Macaca fascicularis SPTBN1 (Spectrin beta chain)

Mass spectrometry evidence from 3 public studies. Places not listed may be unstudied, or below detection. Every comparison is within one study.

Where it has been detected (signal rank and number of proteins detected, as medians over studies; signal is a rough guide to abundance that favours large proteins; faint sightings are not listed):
- cerebral cortex	no. 8 of 5300 (1 study)
- spinal cord	no. 21 of 5200 (1 study)
- liver	no. 650 of 4300 (1 study)

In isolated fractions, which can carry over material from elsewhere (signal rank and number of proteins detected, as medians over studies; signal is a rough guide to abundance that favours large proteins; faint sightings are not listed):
- cerebral cortex, synaptosomes	no. 170 of 7900 (1 study)